Sus scrofa GZMH, Peptidase S1 domain-containing protein

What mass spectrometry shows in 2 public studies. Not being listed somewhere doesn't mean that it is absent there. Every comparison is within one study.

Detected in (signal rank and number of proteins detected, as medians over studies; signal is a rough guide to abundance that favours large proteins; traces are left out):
- jejunum: rank 320 of 3500 (1 study)
- ileum: rank 790 of 3300 (1 study)
- duodenum: rank 1000 of 3500 (1 study)
- stomach pylorus: rank 1100 of 3000 (1 study)
- peripheral blood mononuclear cells: rank 1600 of 2800 (1 study)
- stomach fundus: rank 1500 of 2400 (1 study)
- proximal colon: rank 2200 of 3500 (1 study)

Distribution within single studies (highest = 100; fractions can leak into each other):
- jejunum 100, proximal colon 53, distal colon 51

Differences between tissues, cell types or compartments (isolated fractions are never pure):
- jejunum vs proximal colon — gastrointestinal mucus of adult pig — 1.9x higher (n=3)